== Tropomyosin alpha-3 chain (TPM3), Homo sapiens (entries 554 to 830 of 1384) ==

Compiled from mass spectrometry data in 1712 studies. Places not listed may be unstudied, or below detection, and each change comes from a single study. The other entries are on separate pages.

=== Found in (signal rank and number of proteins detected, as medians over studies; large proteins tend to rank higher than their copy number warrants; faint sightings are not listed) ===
bone marrow plasma cells — rank 390 of 4900 (2 studies, 110 to 660)
RERF-LC-KJ cells — rank 320 of 3300 (1 study)
glioblastoma — rank 320 of 3400 (8 studies, middle half 120 to 660)
EGI-1 cells — rank 420 of 5800 (1 study)
sonicate fluid — rank 240 of 1900 (2 studies, 230 to 250)
intestinal organoid monolayers (Homo sapiens with microbial community) — rank 440 of 6300 (1 study)
germinal vesicle oocytes — rank 430 of 6000 (1 study)
B cells — rank 300 of 2900 (3 studies, 200 to 660)
HFE145 cells — rank 280 of 2400 (1 study)
jejunal enterocytes — rank 440 of 6200 (1 study)
upper respiratory tract swabs (Homo sapiens with Severe acute respiratory syndrome coronavirus 2) — rank 200 of 1200 (1 study)
jejunal enteroids — rank 460 of 6700 (1 study)
SK-N-BE(2)-C cells — rank 390 of 4700 (1 study)
BT40 cells — rank 390 of 4600 (1 study)
myoblasts — rank 300 of 2700 (2 studies, 220 to 370)
pancreatic stroma — rank 260 of 2000 (1 study)
hepatocyte spheroids — rank 330 of 3200 (3 studies, 230 to 420)
myocardium — rank 310 of 2800 (1 study)
cerebellar cortex — rank 200 of 1100 (2 studies, 86 to 300)
glomerulus — rank 230 of 1600 (6 studies, 93 to 560)
placental villi — rank 330 of 3200 (1 study)
dermal interstitial fluid — rank 210 of 1300 (1 study)
Huh7 cells (Homo sapiens with Dengue virus) — rank 250 of 1800 (1 study)
SCaBER cells — rank 430 of 5400 (1 study)
jejunal mucosa — rank 470 of 6400 (1 study)
lymph — rank 94 of 250 (1 study)
bone marrow mesenchymal stem cells — rank 370 of 4000 (3 studies, 130 to 590)
neuroblastoma cells — rank 230 of 1600 (3 studies, 140 to 500)
endometrial organoids — rank 190 of 1100 (1 study)
MCF7-TR cells — rank 210 of 1300 (1 study)
hippocampus — rank 390 of 4100 (4 studies, 84 to 1100)
WM989-A6-G3 cells — rank 100 of 280 (1 study)
temporal artery — rank 390 of 4200 (1 study)
neural retina — rank 170 of 810 (1 study)
HD-MB03 cells — rank 400 of 4300 (2 studies, 300 to 500)
NIH:OVCAR-3 cells — rank 430 of 4900 (1 study)
air-liquid interface bronchial epithelial cultures (Homo sapiens with Rhinovirus C) — rank 270 of 1900 (1 study)
fibroblastic foci — rank 280 of 2000 (2 studies, 87 to 460)
iPSC-derived retinal pigment epithelium — rank 540 of 7600 (1 study)
RH36 cells — rank 400 of 4300 (1 study)
subcutaneous adipose tissue — rank 340 of 3100 (4 studies, 92 to 460)
UM-UC-3 cells — rank 400 of 4100 (2 studies, 240 to 560)
vestibular schwannoma — rank 140 of 530 (1 study)
CD8+ CAR-T cells — rank 500 of 6400 (1 study)
granulosa cells — rank 400 of 4000 (4 studies, 95 to 490)
SiHa cells — rank 240 of 1400 (1 study)
ES-2 cells — rank 450 of 4800 (1 study)
intestinal organoids — rank 220 of 1200 (2 studies, 140 to 310)
U2OS cells — rank 440 of 4700 (19 studies, middle half 180 to 1100)
skin epidermis — rank 100 of 240 (1 study)
KMS-34 cells — rank 450 of 4700 (1 study)
OCI-Ly1 cells — rank 580 of 7900 (1 study)
iPSC-derived podocytes — rank 380 of 3400 (1 study)
A431/CCKBR cells — rank 390 of 3500 (1 study)
urothelial tumor cells — rank 400 of 3700 (1 study)
CD4+ CAR-T cells — rank 470 of 5100 (1 study)
chorionic villus — rank 170 of 680 (1 study)
NCI-H929 cells — rank 620 of 8500 (1 study)
WPMY-1 cells — rank 370 of 3100 (1 study)
tumor interstitial fluid — rank 250 of 1400 (2 studies, 170 to 330)
prostate cancer cells — rank 570 of 7100 (3 studies, 46 to 710)
hepatocytes — rank 400 of 3500 (7 studies, 290 to 1100)
neural progenitor cells — rank 420 of 4000 (6 studies, 140 to 1300)
HEK293 Flp-In cells — rank 620 of 8400 (1 study)
glomeruli — rank 190 of 790 (5 studies, 28 to 380)
gingival crevicular fluid — rank 200 of 880 (1 study)
Hs 578T cells — rank 520 of 5600 (2 studies, 210 to 820)
hTERT RPE-1 cells — rank 580 of 7100 (3 studies, 190 to 960)
intervertebral disc (Homo sapiens with Mycobacterium tuberculosis) — rank 260 of 1400 (1 study)
thoracic aorta — rank 580 of 6800 (1 study)
frontal lobe — rank 380 of 3000 (1 study)
nasal mucosa — rank 340 of 2400 (2 studies, 110 to 580)
LM3 cells — rank 510 of 5300 (1 study)
1321N1 cells — rank 740 of 11000 (1 study)
cardiac fibroblasts — rank 350 of 2400 (1 study)
cerebellum — rank 440 of 3700 (5 studies, 210 to 1600)
HPNE cells — rank 370 of 2600 (2 studies, 53 to 680)
H292 cells — rank 290 of 1700 (1 study)
intermediate monocytes — rank 460 of 4100 (1 study)
saliva — rank 200 of 750 (10 studies, middle half 160 to 280)
paraganglioma — rank 430 of 3500 (1 study)
neural stem cell spheroids — rank 380 of 2600 (1 study)
ABC-1 cells — rank 430 of 3300 (1 study)
pancreatic islets — rank 510 of 4700 (3 studies, 220 to 560)
liver — rank 510 of 4700 (20 studies, middle half 290 to 1000)
blastocyst — rank 570 of 5800 (1 study)
mural thrombus — rank 310 of 1700 (1 study)
pluripotent stem cells — rank 570 of 5600 (1 study)
left ventricle myocardium — rank 400 of 2700 (3 studies, 47 to 410)
amnion — rank 350 of 2100 (1 study)
MEL202 R625G-DEG cells — rank 690 of 7900 (1 study)
MOLT-4 cells — rank 580 of 5600 (2 studies, 140 to 1000)
amygdala — rank 320 of 1700 (1 study)
Calu-3 cells — rank 670 of 7400 (2 studies, 89 to 1300)
meningioma — rank 310 of 1600 (2 studies, 180 to 440)
LS180 cells — rank 820 of 11000 (1 study)
IGROV1 cells — rank 560 of 5200 (1 study)
OVCAR-8 cells — rank 610 of 6000 (3 studies, 47 to 680)
esophagus — rank 420 of 2800 (6 studies, 78 to 1100)
PEO1 cells — rank 630 of 6300 (1 study)
iPSC-derived neural stem cells — rank 310 of 1500 (1 study)
Huh-7 Lunet cells — rank 410 of 2700 (1 study)
testicular peritubular cells — rank 400 of 2600 (2 studies, 260 to 540)
OVSAHO cells — rank 560 of 5000 (1 study)
small airway — rank 410 of 2600 (1 study)
intracellular in epithelial cells (Pseudomonas aeruginosa with Homo sapiens) — rank 520 of 4200 (1 study)
proximal tubular epithelial cells — rank 650 of 6400 (1 study)
monocytes (Homo sapiens with Zika virus) — rank 440 of 2800 (1 study)
U-87 MG cells — rank 440 of 3000 (3 studies, 42 to 1400)
lymph node perfusate — rank 320 of 1500 (1 study)
HepG2 cells — rank 640 of 6000 (18 studies, middle half 200 to 1100)
NUGC-4 cells — rank 400 of 2300 (1 study)
iPSC-derived neural stem cells (Homo sapiens with Dengue virus) — rank 320 of 1500 (1 study)
buccal epithelial cells — rank 180 of 440 (1 study)
BPH1 cells — rank 330 of 1600 (1 study)
MDA-MB-435 cells — rank 380 of 2000 (1 study)
WI-38 cells — rank 420 of 2500 (1 study)
RT-112 cells — rank 430 of 2600 (2 studies, 26 to 830)
kidney — rank 440 of 2700 (8 studies, middle half 300 to 660)
low-grade serous ovarian cancer cells — rank 490 of 3400 (1 study)
LN-229 cells — rank 380 of 2000 (2 studies, 200 to 560)
white matter — rank 440 of 2600 (5 studies, 81 to 2100)
epiretinal membrane — rank 290 of 1200 (1 study)
endothelial cells — rank 440 of 2700 (2 studies, 13 to 880)
iPSC-derived neural stem cells (Homo sapiens with Zika virus) — rank 330 of 1500 (1 study)
iPSC-derived dopaminergic neurons — rank 810 of 8800 (1 study)
C-33 A cells — rank 320 of 1400 (1 study)
inner annulus fibrosus — rank 270 of 970 (1 study)
honeycomb cyst airway — rank 520 of 3500 (1 study)
bile duct — rank 460 of 2800 (2 studies, 74 to 850)
sweat — rank 270 of 920 (2 studies)
NP/inner annulus fibrosus — rank 280 of 990 (1 study)
HSC-6 cells — rank 500 of 3200 (1 study)
QBI-293 cells — rank 740 of 7000 (1 study)
prostate tumor xenograft — rank 350 of 1500 (1 study)
cortical neurons — rank 420 of 2200 (1 study)
breast cell lines — rank 440 of 2300 (1 study)
SK-MEL-28 cells — rank 760 of 7000 (2 studies, 570 to 940)
HT-1080 cells — rank 640 of 5000 (5 studies, 29 to 1300)
pancreas — rank 540 of 3600 (6 studies, 190 to 900)
RKO cells — rank 600 of 4200 (7 studies, 88 to 3000)
T-REx-293 cells — rank 780 of 7100 (2 studies, 330 to 1200)
primary hepatocytes — rank 650 of 4900 (3 studies, 480 to 1100)
teratoma — rank 540 of 3400 (1 study)
C1R cells — rank 440 of 2200 (1 study)
gingival crevicular fluid (Homo sapiens with microbial community) — rank 470 of 2500 (1 study)
iPSC-derived astrocytes — rank 780 of 6800 (3 studies, 93 to 830)
oocytes — rank 420 of 1900 (1 study)
pericytes (Homo sapiens with Severe acute respiratory syndrome coronavirus 2) — rank 770 of 6500 (1 study)
low-grade serous ovarian carcinoma cell lines — rank 700 of 5500 (1 study)
dental plaque (microbial community with Homo sapiens) — rank 480 of 2500 (1 study)
intervertebral disc — rank 360 of 1400 (1 study)
Flp-In 293 cells — rank 840 of 7700 (1 study)
3D intestinal model — rank 320 of 1100 (1 study)
293T cells (Homo sapiens with Severe acute respiratory syndrome coronavirus 2) — rank 840 of 7600 (1 study)
tear fluid — rank 530 of 3000 (5 studies, 440 to 1100)
MKN45 cells — rank 480 of 2400 (1 study)
iPSC-derived cardioids — rank 660 of 4600 (1 study)
breast — rank 460 of 2300 (6 studies, 73 to 1400)
KM12 cells — rank 720 of 5500 (2 studies, 280 to 1200)
sputum — rank 300 of 960 (5 studies, 120 to 500)
pluripotent stem cell-derived neurons — rank 630 of 4100 (1 study)
NCI-H660 cells — rank 960 of 9500 (1 study)
urothelial tumoroids — rank 610 of 3800 (1 study)
HCCLM3 cells — rank 760 of 5800 (1 study)
UMRC-2 cells — rank 490 of 2400 (1 study)
blood plasma — rank 280 of 760 (4 studies, 200 to 650)
A1847 cells — rank 670 of 4400 (1 study)
WM-266-4 cells — rank 500 of 2500 (1 study)
OSU-CLL cells — rank 290 of 840 (1 study)
Caco-2 cells (Homo sapiens with Severe acute respiratory syndrome coronavirus 2) — rank 720 of 5100 (4 studies, 270 to 1300)
gastric tumor stroma — rank 400 of 1500 (1 study)
Huh1 cells — rank 780 of 5900 (2 studies, 540 to 1000)
K029A cells — rank 830 of 6600 (1 study)
3D intestinal model (Homo sapiens with Entamoeba histolytica) — rank 360 of 1200 (1 study)
brainstem organoids — rank 560 of 3000 (1 study)
CHLA-266 cells — rank 540 of 2700 (1 study)
abdominal aorta — rank 250 of 600 (1 study)
pericytes (Homo sapiens with Human immunodeficiency virus 1 with Severe acute respiratory syndrome coronavirus 2) — rank 840 of 6500 (1 study)
SCC13 cells — rank 690 of 4400 (1 study)
luminal progenitor cells — rank 800 of 5800 (1 study)
NCI-H838 cells — rank 590 of 3100 (1 study)
cerebral thrombus — rank 240 of 530 (1 study)
tumor pericytes — rank 790 of 5600 (1 study)
cancer-associated fibroblasts — rank 870 of 6700 (2 studies, 43 to 1700)
choroid plexus organoids — rank 850 of 6300 (1 study)
meibomian gland carcinoma cells — rank 660 of 3800 (1 study)
A549 cells (Homo sapiens with Human adenovirus C serotype 5) — rank 810 of 5600 (1 study)
293T cells — rank 800 of 5400 (2 studies, 710 to 880)
saliva (microbial community with Homo sapiens) — rank 370 of 1100 (1 study)
HepAD38 cells — rank 730 of 4400 (1 study)
GAMG cells — rank 890 of 6600 (1 study)
SCC-25 cells — rank 630 of 3300 (1 study)
THP-1 macrophages (Homo sapiens with Vaccinia virus) — rank 940 of 7200 (1 study)
cortical organoids — rank 780 of 4900 (4 studies, 140 to 1200)
CA1 region of hippocampus — rank 820 of 5300 (1 study)
glioblastoma stem cells — rank 620 of 2900 (2 studies, 280 to 960)
cardiac microtissue — rank 660 of 3300 (1 study)
SW480 and SW620 cells — rank 700 of 3700 (1 study)
gingiva — rank 440 of 1400 (1 study)
urinary bladder — rank 640 of 3100 (2 studies)
LNCaP-abl cells — rank 500 of 1900 (1 study)
TEX cells — rank 960 of 6800 (1 study)
tubulointerstitium — rank 420 of 1300 (1 study)
LNCaP cells — rank 710 of 3700 (6 studies, 230 to 1400)
MO3.13 cells — rank 500 of 1800 (4 studies, 120 to 930)
drain fluid — rank 450 of 1500 (1 study)
placenta barrier model — rank 990 of 7000 (1 study)
PeTa cells — rank 720 of 3700 (1 study)
LUHMES cells — rank 820 of 4700 (2 studies, 680 to 950)
dentate gyrus — rank 840 of 4900 (1 study)
internal thoracic artery endothelial cells — rank 660 of 3000 (1 study)
vertebral bone — rank 230 of 360 (1 study)
nucleus pulposus — rank 350 of 830 (1 study)
mammary epithelial and breast cancer cell lines — rank 790 of 4300 (1 study)
MKL-1 cells (Homo sapiens with Merkel cell polyomavirus) — rank 760 of 3900 (1 study)
skeletal muscle myotubes — rank 710 of 3400 (2 studies, 440 to 980)
C-28/I2 cells — rank 750 of 3800 (1 study)
hTERT-BJ-5ta fibroblasts — rank 590 of 2300 (1 study)
differentiated neural progenitor cells — rank 940 of 5900 (1 study)
HCC38 cells — rank 380 of 960 (1 study)
Calu-3 cells (Homo sapiens with Severe acute respiratory syndrome coronavirus 2) — rank 1100 of 7400 (4 studies, 96 to 2200)
mitral valve — rank 530 of 1900 (2 studies, 100 to 960)
middle temporal gyrus — rank 700 of 3200 (1 study)
C3A cells — rank 730 of 3400 (1 study)
H1792 cells — rank 680 of 2900 (1 study)
SiHa cells (Homo sapiens with Human papillomavirus type 16) — rank 790 of 3900 (1 study)
induced hepatocytes — rank 970 of 5900 (1 study)
iPSC-derived cortical neurons — rank 940 of 5500 (2 studies, 170 to 1700)
sensorimotor cortex — rank 720 of 3200 (1 study)
liver spheroids — rank 780 of 3700 (2 studies, 240 to 1300)
lymph node — rank 580 of 2000 (1 study)
WaGa cells (Homo sapiens with Merkel cell polyomavirus) — rank 840 of 4200 (1 study)
sural nerve — rank 400 of 920 (1 study)
arterial media — rank 340 of 670 (1 study)
chorionic villi — rank 450 of 1100 (2 studies, 410 to 490)
MelJuSo cells — rank 950 of 5000 (2 studies, 230 to 1700)
cortex-derived Silk-Ovarioids — rank 320 of 580 (1 study)
pericytes — rank 1100 of 6500 (1 study)
uterine fluid — rank 660 of 2400 (1 study)
trophectoderm-like cells — rank 1300 of 8600 (1 study)
HCA2 fibroblasts — rank 610 of 2000 (1 study)
LGG275 astrocytoma cells — rank 1000 of 5300 (1 study)
NALM-6 cells — rank 1200 of 8100 (1 study)
cervical squamous cell carcinoma cells — rank 1100 of 6300 (1 study)
NB1 cells — rank 1300 of 8300 (2 studies, 230 to 2300)
midbrain organoids — rank 930 of 4400 (2 studies, 750 to 1100)
retinal pigment epithelium — rank 1200 of 7100 (1 study)
medulla-derived Silk-Ovarioids — rank 340 of 580 (1 study)
articular chondrocytes — rank 900 of 4000 (2 studies, 110 to 1700)
H226 cells — rank 800 of 3100 (1 study)
follicular fluid — rank 450 of 980 (1 study)
amniotic fluid cells — rank 680 of 2200 (2 studies, 190 to 1200)
cerebrospinal fluid — rank 460 of 1000 (5 studies, 130 to 820)
urine — rank 650 of 2000 (7 studies, 270 to 1400)
OV231 cells — rank 1300 of 7200 (1 study)
cancer cell lines — rank 1200 of 6900 (2 studies, 290 to 2200)
ovarian carcinoma — rank 1000 of 4400 (1 study)
inner limiting membrane — rank 390 of 670 (1 study)
mature monocyte-derived dendritic cells — rank 970 of 3800 (1 study)
infrarenal aorta — rank 760 of 2300 (1 study)
sperm — rank 1000 of 4000 (7 studies, 640 to 1400)
cardiac organoids — rank 1200 of 5200 (2 studies, 200 to 2100)
triple-negative breast cancer cells — rank 790 of 2300 (1 study)
Huh7 cells (Homo sapiens with Severe acute respiratory syndrome coronavirus 2) — rank 1300 of 5900 (2 studies, 620 to 1900)
double-positive cells — rank 1300 of 5800 (1 study)
iris — rank 870 of 2800 (1 study)
bile — rank 750 of 2000 (2 studies, 560 to 940)
SW1710 cells — rank 840 of 2500 (1 study)
neurons — rank 1300 of 5800 (1 study)
oral squamous cell carcinoma tissue — rank 700 of 1700 (1 study)
tear fluid and conjunctival cells — rank 570 of 1100 (1 study)
iPS cells — rank 1100 of 3800 (4 studies, 150 to 1700)
ovarian clear cell carcinoma cells — rank 1400 of 6100 (1 study)
HEL cells — rank 1300 of 5500 (1 study)
mature monocyte-derived dendritic cells (Homo sapiens with human herpesvirus 1) — rank 1100 of 3800 (1 study)
medulloblastoma — rank 1600 of 7700 (2 studies, 710 to 2400)